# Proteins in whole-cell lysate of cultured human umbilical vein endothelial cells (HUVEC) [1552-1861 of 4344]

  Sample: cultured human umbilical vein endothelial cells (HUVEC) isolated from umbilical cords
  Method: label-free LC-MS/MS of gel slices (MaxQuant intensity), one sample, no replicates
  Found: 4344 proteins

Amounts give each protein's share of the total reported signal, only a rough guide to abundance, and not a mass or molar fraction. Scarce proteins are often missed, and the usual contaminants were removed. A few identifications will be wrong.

| Rank | Gene | Description | Share (ppm) |
| --- | --- | --- | --- |
| 1552 | PPA2 | Inorganic pyrophosphatase 2, mitochondrial | 52 |
| 1553 | HECTD1 | E3 ubiquitin-protein ligase HECTD1 | 52 |
| 1554 | MMP14 | Matrix metalloproteinase-14 | 52 |
| 1555 | ETFA | Electron transfer flavoprotein subunit alpha, mitochondrial | 52 |
| 1556 | TUBG1/TUBG2 | Tubulin gamma-1 chain | 52 |
| 1557 | HNRNPH2 | Heterogeneous nuclear ribonucleoprotein H2 | 52 |
| 1558 | POR | NADPH--cytochrome P450 reductase | 51 |
| 1559 | PDCD5 | Programmed cell death protein 5 | 51 |
| 1560 | SNX1 | Sorting nexin-1 | 51 |
| 1561 | SNCA | Alpha-synuclein | 51 |
| 1562 | CPN2 | Carboxypeptidase N subunit 2 | 51 |
| 1563 | UCN | Urocortin | 51 |
| 1564 | TSPAN8 | Tetraspanin-8 | 51 |
| 1565 | SEPTIN8 | Septin-8 | 51 |
| 1566 | TBK1 | Serine/threonine-protein kinase TBK1 | 51 |
| 1567 | SVIL | Supervillin | 51 |
| 1568 | JPT2 | Jupiter microtubule associated homolog 2 | 51 |
| 1569 | CRYAB | Alpha-crystallin B chain | 51 |
| 1570 | TSN | Translin | 51 |
| 1571 | MPRIP | Myosin phosphatase Rho-interacting protein | 51 |
| 1572 | PUM3 | Pumilio homolog 3 | 51 |
| 1573 | PRPSAP2 | Phosphoribosyl pyrophosphate synthase-associated protein 2 | 51 |
| 1574 | PDCD10 | Programmed cell death protein 10 | 50 |
| 1575 | LRPAP1 | Alpha-2-macroglobulin receptor-associated protein | 50 |
| 1576 | MAP1S | Microtubule-associated protein 1S | 50 |
| 1577 | IDI1 | Isopentenyl-diphosphate Delta-isomerase 1 | 50 |
| 1578 | NDUFB9 | NADH dehydrogenase [ubiquinone] 1 beta subcomplex subunit 9 | 50 |
| 1579 | PRPS1 | Ribose-phosphate pyrophosphokinase 1 | 50 |
| 1580 | DHX29 | ATP-dependent RNA helicase DHX29 | 50 |
| 1581 | ATP6V0D1 | V-type proton ATPase subunit d 1 | 50 |
| 1582 | PTP4A2 | Protein tyrosine phosphatase type IVA 2 | 50 |
| 1583 | STXBP2 | Syntaxin-binding protein 2 | 50 |
| 1584 | NNT | NAD(P) transhydrogenase, mitochondrial | 50 |
| 1585 | PRPF4 | U4/U6 small nuclear ribonucleoprotein Prp4 | 50 |
| 1586 | BAG6 | Large proline-rich protein BAG6 | 50 |
| 1587 | SPECC1L | Cytospin-A | 50 |
| 1588 | BCAT1 | Branched-chain-amino-acid aminotransferase, cytosolic | 50 |
| 1589 | FTL | Ferritin light chain | 49 |
| 1590 | PLXND1 | Plexin-D1 | 49 |
| 1591 | PFN2 | Profilin-2 | 49 |
| 1592 | GALE | UDP-glucose 4-epimerase | 49 |
| 1593 | CUL3 | Cullin-3 | 49 |
| 1594 | NFKB2 | Nuclear factor NF-kappa-B p100 subunit | 49 |
| 1595 | EIF2B2 | Translation initiation factor eIF2B subunit beta | 49 |
| 1596 | GNAS | Guanine nucleotide-binding protein G(s) subunit alpha isoforms short | 49 |
| 1597 | GOLGA2 | Golgin subfamily A member 2 | 49 |
| 1598 | JUNB | Transcription factor JunB | 49 |
| 1599 | DYNLRB1/DYNLRB2 | Dynein light chain roadblock-type 1 | 49 |
| 1600 | NUCKS1 | Nuclear ubiquitous casein and cyclin-dependent kinase substrate 1 | 49 |
| 1601 | DNAJB1 | DnaJ homolog subfamily B member 1 | 49 |
| 1602 | BOP1 | Ribosome biogenesis protein BOP1 | 49 |
| 1603 | STRN | Striatin | 49 |
| 1604 | CDC42BPB | Serine/threonine-protein kinase MRCK beta | 49 |
| 1605 | SCYL1 | N-terminal kinase-like protein | 49 |
| 1606 | TOMM40 | Mitochondrial import receptor subunit TOM40 homolog | 49 |
| 1607 | LAMP2 | Lysosome-associated membrane glycoprotein 2 | 49 |
| 1608 | GIGYF2 | GRB10-interacting GYF protein 2 | 48 |
| 1609 | ICAM2 | Intercellular adhesion molecule 2 | 48 |
| 1610 | AGK | Acylglycerol kinase, mitochondrial | 48 |
| 1611 | RBM8A | RNA-binding protein 8A | 48 |
| 1612 | AGFG1 | Arf-GAP domain and FG repeat-containing protein 1 | 48 |
| 1613 | CCAR1 | Cell division cycle and apoptosis regulator protein 1 | 48 |
| 1614 | TRIP12 | E3 ubiquitin-protein ligase TRIP12 | 48 |
| 1615 | SEC23B | Protein transport protein Sec23B | 48 |
| 1616 | MON2 | Protein MON2 homolog | 48 |
| 1617 | NUP98 | Nuclear pore complex protein Nup98-Nup96 | 48 |
| 1618 | ARHGEF2 | Rho guanine nucleotide exchange factor 2 | 48 |
| 1619 | FAM114A2 | Protein FAM114A2 | 48 |
| 1620 | RELA | Transcription factor p65 | 48 |
| 1621 | CASP7 | Caspase-7 | 48 |
| 1622 | STING1 | Stimulator of interferon genes protein | 47 |
| 1623 | ARHGAP17 | Rho GTPase-activating protein 17 | 47 |
| 1624 | RBM12 | RNA-binding protein 12 | 47 |
| 1625 | GOLIM4 | Golgi integral membrane protein 4 | 47 |
| 1626 | PRKRA | Interferon-inducible double-stranded RNA-dependent protein kinase activator A | 47 |
| 1627 | DDRGK1 | DDRGK domain-containing protein 1 | 47 |
| 1628 | RANBP3 | Ran-binding protein 3 | 47 |
| 1629 | POLR2B | DNA-directed RNA polymerase II subunit RPB2 | 47 |
| 1630 | SYPL1 | Synaptophysin-like protein 1 | 47 |
| 1631 | LAS1L | Ribosomal biogenesis protein LAS1L | 47 |
| 1632 | ALG1 | Chitobiosyldiphosphodolichol beta-mannosyltransferase | 47 |
| 1633 | NXN | Nucleoredoxin | 47 |
| 1634 | MTAP | S-methyl-5'-thioadenosine phosphorylase | 47 |
| 1635 | GIPC1 | PDZ domain-containing protein GIPC1 | 47 |
| 1636 | SLC25A13 | Electrogenic aspartate/glutamate antiporter SLC25A13, mitochondrial | 47 |
| 1637 | PPP1R18 | Phostensin | 47 |
| 1638 | THUMPD1 | THUMP domain-containing protein 1 | 47 |
| 1639 | MLEC | Malectin | 47 |
| 1640 | PPT1 | Palmitoyl-protein thioesterase 1 | 47 |
| 1641 | SP100 | Nuclear autoantigen Sp-100 | 47 |
| 1642 | OSTF1 | Osteoclast-stimulating factor 1 | 47 |
| 1643 | ECH1 | Delta(3,5)-Delta(2,4)-dienoyl-CoA isomerase, mitochondrial | 47 |
| 1644 | COL4A2 | Collagen alpha-2(IV) chain | 47 |
| 1645 | APOL2 | Apolipoprotein L2 | 47 |
| 1646 | ARL8A | ADP-ribosylation factor-like protein 8A | 47 |
| 1647 | RFLNA | Refilin-A | 47 |
| 1648 | CPOX | Oxygen-dependent coproporphyrinogen-III oxidase, mitochondrial | 46 |
| 1649 | ATP13A1 | Endoplasmic reticulum transmembrane helix translocase | 46 |
| 1650 | S100A16 | Protein S100-A16 | 46 |
| 1651 | CBR3 | Carbonyl reductase [NADPH] 3 | 46 |
| 1652 | DNAJC9 | DnaJ homolog subfamily C member 9 | 46 |
| 1653 | CLPP | ATP-dependent Clp protease proteolytic subunit, mitochondrial | 46 |
| 1654 | ABCD3 | ATP-binding cassette sub-family D member 3 | 46 |
| 1655 | CUL4A | Cullin-4A | 46 |
| 1656 | DDX27 | Probable ATP-dependent RNA helicase DDX27 | 46 |
| 1657 | PGAM5 | Serine/threonine-protein phosphatase PGAM5, mitochondrial | 46 |
| 1658 | SMAP | Small acidic protein | 46 |
| 1659 | UBE2Z | Ubiquitin-conjugating enzyme E2 Z | 46 |
| 1660 | ATP2C1 | Calcium-transporting ATPase type 2C member 1 | 46 |
| 1661 | EPHX1 | Epoxide hydrolase 1 | 46 |
| 1662 | ARPC5L | Actin-related protein 2/3 complex subunit 5-like protein | 46 |
| 1663 | SKIC2 | Superkiller complex protein 2 | 46 |
| 1664 | TCERG1 | Transcription elongation regulator 1 | 46 |
| 1665 | NF2 | Merlin | 46 |
| 1666 | NFU1 | NFU1 iron-sulfur cluster scaffold homolog, mitochondrial | 46 |
| 1667 | PDCD6 | Programmed cell death protein 6 | 46 |
| 1668 | ATP2B4 | Plasma membrane calcium-transporting ATPase 4 | 46 |
| 1669 | TANC1 | Protein TANC1 | 46 |
| 1670 | RPS6KA3 | Ribosomal protein S6 kinase alpha-3 | 45 |
| 1671 | LAMC1 | Laminin subunit gamma-1 | 45 |
| 1672 | BANF1 | Barrier-to-autointegration factor | 45 |
| 1673 | TRIR | Telomerase RNA component interacting RNase | 45 |
| 1674 | COASY | Bifunctional coenzyme A synthase | 45 |
| 1675 | HNRNPLL | Heterogeneous nuclear ribonucleoprotein L-like | 45 |
| 1676 | SLK | STE20-like serine/threonine-protein kinase | 45 |
| 1677 | EIF1AX/EIF1AY | Eukaryotic translation initiation factor 1A, X-chromosomal | 45 |
| 1678 | SQOR | Sulfide:quinone oxidoreductase, mitochondrial | 45 |
| 1679 | SQSTM1 | Sequestosome-1 | 45 |
| 1680 | SLC25A1 | Tricarboxylate transport protein, mitochondrial | 45 |
| 1681 | SDHB | Succinate dehydrogenase [ubiquinone] iron-sulfur subunit, mitochondrial | 45 |
| 1682 | ARL1 | ADP-ribosylation factor-like protein 1 | 45 |
| 1683 | NT5C2 | Cytosolic purine 5'-nucleotidase | 45 |
| 1684 | FKBP8 | Peptidyl-prolyl cis-trans isomerase FKBP8 | 45 |
| 1685 | SART1 | U4/U6.U5 tri-snRNP-associated protein 1 | 45 |
| 1686 | P3H4 | Endoplasmic reticulum protein SC65 | 45 |
| 1687 | NT5DC2 | 5'-nucleotidase domain-containing protein 2 | 45 |
| 1688 | IDH3B | Isocitrate dehydrogenase [NAD] subunit beta, mitochondrial | 45 |
| 1689 | GSK3B | Glycogen synthase kinase-3 beta | 45 |
| 1690 | HEATR1 | HEAT repeat-containing protein 1 | 45 |
| 1691 | TRIP4 | Activating signal cointegrator 1 | 45 |
| 1692 | F13B | Coagulation factor XIII B chain | 44 |
| 1693 | CLUH | Clustered mitochondria protein homolog | 44 |
| 1694 | GYS1 | Glycogen [starch] synthase, muscle | 44 |
| 1695 | SNRPB2 | U2 small nuclear ribonucleoprotein B'' | 44 |
| 1696 | MGST1 | Microsomal glutathione S-transferase 1 | 44 |
| 1697 | SYAP1 | Synapse-associated protein 1 | 44 |
| 1698 | SORD | Sorbitol dehydrogenase | 44 |
| 1699 | SRSF5 | Serine/arginine-rich splicing factor 5 | 44 |
| 1700 | TAX1BP3 | Tax1-binding protein 3 | 44 |
| 1701 | NXF1 | Nuclear RNA export factor 1 | 44 |
| 1702 | EOGT | EGF domain-specific O-linked N-acetylglucosamine transferase | 44 |
| 1703 | FXR2 | RNA-binding protein FXR2 | 44 |
| 1704 | DDX46 | Probable ATP-dependent RNA helicase DDX46 | 44 |
| 1705 | GATD3 | Glutamine amidotransferase-like class 1 domain-containing protein 3, mitochondrial | 44 |
| 1706 | FCN3 | Ficolin-3 | 43 |
| 1707 | IST1 | IST1 homolog | 43 |
| 1708 | CXCL8 | Interleukin-8 | 43 |
| 1709 | SMARCC2 | SWI/SNF complex subunit SMARCC2 | 43 |
| 1710 | SUMO1 | Small ubiquitin-related modifier 1 | 43 |
| 1711 | TGFBI | Transforming growth factor-beta-induced protein ig-h3 | 43 |
| 1712 | NUDT4 | Diphosphoinositol polyphosphate phosphohydrolase 2 | 43 |
| 1713 | PGLYRP2 | N-acetylmuramoyl-L-alanine amidase | 43 |
| 1714 | CSNK1A1 | Casein kinase I isoform alpha | 43 |
| 1715 | STAT5B/STAT5A | Signal transducer and activator of transcription 5B | 43 |
| 1716 | SKIC8 | Superkiller complex protein 8 | 43 |
| 1717 | SCAMP1 | Secretory carrier-associated membrane protein 1 | 43 |
| 1718 | NCAPD2 | Condensin complex subunit 1 | 42 |
| 1719 | PELP1 | Proline-, glutamic acid- and leucine-rich protein 1 | 42 |
| 1720 | SPATS2 | Spermatogenesis-associated serine-rich protein 2 | 42 |
| 1721 | LSS | Lanosterol synthase | 42 |
| 1722 | MAPK14 | Mitogen-activated protein kinase 14 | 42 |
| 1723 | WASHC2A/WASHC2C | WASH complex subunit 2A | 42 |
| 1724 | TSR1 | Pre-rRNA-processing protein TSR1 homolog | 42 |
| 1725 | NIPSNAP2 | Protein NipSnap homolog 2 | 42 |
| 1726 | XRN2 | 5'-3' exoribonuclease 2 | 42 |
| 1727 | EXOC5 | Exocyst complex component 5 | 42 |
| 1728 | PML | Protein PML | 42 |
| 1729 | YES1 | Tyrosine-protein kinase Yes | 42 |
| 1730 | ACADSB | Short/branched chain specific acyl-CoA dehydrogenase, mitochondrial | 42 |
| 1731 | AMPD2 | AMP deaminase 2 | 42 |
| 1732 | ATP5MK | ATP synthase F(0) complex subunit k, mitochondrial | 42 |
| 1733 | MAP7D1 | MAP7 domain-containing protein 1 | 42 |
| 1734 | DDT/DDTL | D-dopachrome decarboxylase | 42 |
| 1735 | BCAT2 | Branched-chain-amino-acid aminotransferase, mitochondrial | 41 |
| 1736 | GMFB | Glia maturation factor beta | 41 |
| 1737 | ARL3 | ADP-ribosylation factor-like protein 3 | 41 |
| 1738 | CYRIB | CYFIP-related Rac1 interactor B | 41 |
| 1739 | GGCT | Gamma-glutamylcyclotransferase | 41 |
| 1740 | PPBP | Platelet basic protein | 41 |
| 1741 | TGFB1I1 | Transforming growth factor beta-1-induced transcript 1 protein | 41 |
| 1742 | MYL9 | Myosin regulatory light polypeptide 9 | 41 |
| 1743 | RER1 | Protein RER1 | 41 |
| 1744 | BYSL | Bystin | 41 |
| 1745 | ACAT2 | Acetyl-CoA acetyltransferase, cytosolic | 41 |
| 1746 | MRPL37 | Large ribosomal subunit protein mL37 | 41 |
| 1747 | AKT1 | RAC-alpha serine/threonine-protein kinase | 41 |
| 1748 | PCYOX1 | Prenylcysteine oxidase 1 | 41 |
| 1749 | ERC1 | ELKS/Rab6-interacting/CAST family member 1 | 41 |
| 1750 | CD276 | CD276 antigen | 41 |
| 1751 | PPID | Peptidyl-prolyl cis-trans isomerase D | 41 |
| 1752 | TIPRL | TIP41-like protein | 40 |
| 1753 | TBRG4 | FAST kinase domain-containing protein 4 | 40 |
| 1754 | PALMD | Palmdelphin | 40 |
| 1755 | TTC27 | Tetratricopeptide repeat protein 27 | 40 |
| 1756 | ARFGAP3 | ADP-ribosylation factor GTPase-activating protein 3 | 40 |
| 1757 | IGFALS | Insulin-like growth factor-binding protein complex acid labile subunit | 40 |
| 1758 | WDR43 | WD repeat-containing protein 43 | 40 |
| 1759 | HIBADH | 3-hydroxyisobutyrate dehydrogenase, mitochondrial | 40 |
| 1760 | NIT2 | Omega-amidase NIT2 | 40 |
| 1761 | GUK1 | Guanylate kinase | 40 |
| 1762 | RHOT2 | Mitochondrial Rho GTPase 2 | 40 |
| 1763 | LGALS3BP | Galectin-3-binding protein | 40 |
| 1764 | CHLSN | Protein cholesin | 40 |
| 1765 | ZNRD2 | Protein ZNRD2 | 40 |
| 1766 | CLEC3B | Tetranectin | 40 |
| 1767 | GOPC | Golgi-associated PDZ and coiled-coil motif-containing protein | 40 |
| 1768 | PTRH2 | Peptidyl-tRNA hydrolase 2, mitochondrial | 40 |
| 1769 | RAB35 | Ras-related protein Rab-35 | 40 |
| 1770 | DDX47 | Probable ATP-dependent RNA helicase DDX47 | 40 |
| 1771 | GOSR2 | Golgi SNAP receptor complex member 2 | 40 |
| 1772 | MAGOHB | Protein mago nashi homolog 2 | 40 |
| 1773 | TMEM43 | Transmembrane protein 43 | 39 |
| 1774 | PTBP3 | Polypyrimidine tract-binding protein 3 | 39 |
| 1775 | ARFIP1 | Arfaptin-1 | 39 |
| 1776 | ARMCX2 | Armadillo repeat-containing X-linked protein 2 | 39 |
| 1777 | OXCT1 | Succinyl-CoA:3-ketoacid coenzyme A transferase 1, mitochondrial | 39 |
| 1778 | NUP88 | Nuclear pore complex protein Nup88 | 39 |
| 1779 | MRPL24 | Large ribosomal subunit protein uL24m | 39 |
| 1780 | MRPL1 | Large ribosomal subunit protein uL1m | 39 |
| 1781 | TTN | Titin | 39 |
| 1782 | HBS1L | HBS1-like protein | 39 |
| 1783 | FAF2 | FAS-associated factor 2 | 39 |
| 1784 | CTTNBP2NL | CTTNBP2 N-terminal-like protein | 38 |
| 1785 | DCXR | L-xylulose reductase | 38 |
| 1786 | CHCHD2/CHCHD2P9 | Coiled-coil-helix-coiled-coil-helix domain-containing protein 2 | 38 |
| 1787 | CYB5B | Cytochrome b5 type B | 38 |
| 1788 | MBNL1 | Muscleblind-like protein 1 | 38 |
| 1789 | MKI67 | Proliferation marker protein Ki-67 | 38 |
| 1790 | TBCD | Tubulin-specific chaperone D | 38 |
| 1791 | NPTN | Neuroplastin | 38 |
| 1792 | UBE2D3/UBE2D2 | Ubiquitin-conjugating enzyme E2 D3 | 38 |
| 1793 | AACS | Acetoacetyl-CoA synthetase | 38 |
| 1794 | CLPX | ATP-dependent clpX-like chaperone, mitochondrial | 38 |
| 1795 | DAZAP1 | DAZ-associated protein 1 | 38 |
| 1796 | SEC62 | Translocation protein SEC62 | 38 |
| 1797 | RUFY1 | RUN and FYVE domain-containing protein 1 | 38 |
| 1798 | ACAA1 | 3-ketoacyl-CoA thiolase, peroxisomal | 38 |
| 1799 | RAB5A | Ras-related protein Rab-5A | 38 |
| 1800 | FAHD1 | Oxaloacetate tautomerase FAHD1, mitochondrial | 38 |
| 1801 | WASHC4 | WASH complex subunit 4 | 38 |
| 1802 | EDC4 | Enhancer of mRNA-decapping protein 4 | 38 |
| 1803 | PAIP1 | Polyadenylate-binding protein-interacting protein 1 | 38 |
| 1804 | OPTN | Optineurin | 38 |
| 1805 | PHLDB1 | Pleckstrin homology-like domain family B member 1 | 38 |
| 1806 | IPO9 | Importin-9 | 38 |
| 1807 | FKBP9 | Peptidyl-prolyl cis-trans isomerase FKBP9 | 37 |
| 1808 | PPP6R3 | Serine/threonine-protein phosphatase 6 regulatory subunit 3 | 37 |
| 1809 | ITPR2 | Inositol 1,4,5-trisphosphate-gated calcium channel ITPR2 | 37 |
| 1810 | SEC24B | Protein transport protein Sec24B | 37 |
| 1811 | EIF2B4 | Translation initiation factor eIF2B subunit delta | 37 |
| 1812 | M6PR | Cation-dependent mannose-6-phosphate receptor | 37 |
| 1813 | HSDL2 | Hydroxysteroid dehydrogenase-like protein 2 | 37 |
| 1814 | EMC2 | ER membrane protein complex subunit 2 | 37 |
| 1815 | SERPINB8 | Serpin B8 | 37 |
| 1816 | RDH13 | Retinol dehydrogenase 13 | 37 |
| 1817 | MYO5A | Unconventional myosin-Va | 37 |
| 1818 | STUB1 | E3 ubiquitin-protein ligase CHIP | 37 |
| 1819 | TOMM34 | Mitochondrial import receptor subunit TOM34 | 37 |
| 1820 | ABHD10 | Palmitoyl-protein thioesterase ABHD10, mitochondrial | 37 |
| 1821 | MAVS | Mitochondrial antiviral-signaling protein | 37 |
| 1822 | GNG12 | Guanine nucleotide-binding protein G(I)/G(S)/G(O) subunit gamma-12 | 37 |
| 1823 | WDR12 | Ribosome biogenesis protein WDR12 | 37 |
| 1824 | ARHGEF1 | Rho guanine nucleotide exchange factor 1 | 37 |
| 1825 | GBA1 | Lysosomal acid glucosylceramidase | 37 |
| 1826 | CSTF3 | Cleavage stimulation factor subunit 3 | 37 |
| 1827 | TOR1AIP2 | Torsin-1A-interacting protein 2 | 37 |
| 1828 | PRKCA | Protein kinase C alpha type | 37 |
| 1829 | CRIM1 | Cysteine-rich motor neuron 1 protein | 37 |
| 1830 | LGMN | Legumain | 37 |
| 1831 | SNCG | Gamma-synuclein | 37 |
| 1832 | MAN2A1 | Alpha-mannosidase 2 | 36 |
| 1833 | PTPA | Serine/threonine-protein phosphatase 2A activator | 36 |
| 1834 | PPP3CA | Protein phosphatase 3 catalytic subunit alpha | 36 |
| 1835 | NIPSNAP3A | Protein NipSnap homolog 3A | 36 |
| 1836 | IK | Protein Red | 36 |
| 1837 | DDX18 | ATP-dependent RNA helicase DDX18 | 36 |
| 1838 | MYO1E | Unconventional myosin-Ie | 36 |
| 1839 | XPO5 | Exportin-5 | 36 |
| 1840 | CARM1 | Histone-arginine methyltransferase CARM1 | 36 |
| 1841 | PDE12 | 2',5'-phosphodiesterase 12 | 36 |
| 1842 | ATP5F1EP2/ATP5F1E | ATP synthase subunit epsilon-like protein, mitochondrial | 36 |
| 1843 | TIMM13 | Mitochondrial import inner membrane translocase subunit Tim13 | 36 |
| 1844 | FAM162A | Protein FAM162A | 36 |
| 1845 | SDF2L1 | Stromal cell-derived factor 2-like protein 1 | 36 |
| 1846 | RRP1 | Ribosomal RNA processing protein 1 homolog A | 36 |
| 1847 | EXOC3 | Exocyst complex component 3 | 36 |
| 1848 | CLPTM1 | Putative lipid scramblase CLPTM1 | 36 |
| 1849 | PARP4 | Protein mono-ADP-ribosyltransferase PARP4 | 35 |
| 1850 | TOR1A | Torsin-1A | 35 |
| 1851 | ADPGK | ADP-dependent glucokinase | 35 |
| 1852 | LGALS7 | Galectin-7 | 35 |
| 1853 | EXOSC7 | Exosome complex component RRP42 | 35 |
| 1854 | WDFY1 | WD repeat and FYVE domain-containing protein 1 | 35 |
| 1855 | RAB3D | Ras-related protein Rab-3D | 35 |
| 1856 | AAMDC | Mth938 domain-containing protein | 35 |
| 1857 | BCCIP | BRCA2 and CDKN1A-interacting protein | 35 |
| 1858 | PAFAH1B2 | Platelet-activating factor acetylhydrolase IB subunit alpha2 | 35 |
| 1859 | DCTN4 | Dynactin subunit 4 | 35 |
| 1860 | NDUFV2 | NADH dehydrogenase [ubiquinone] flavoprotein 2, mitochondrial | 35 |
| 1861 | ALDH3A2 | Aldehyde dehydrogenase family 3 member A2 | 35 |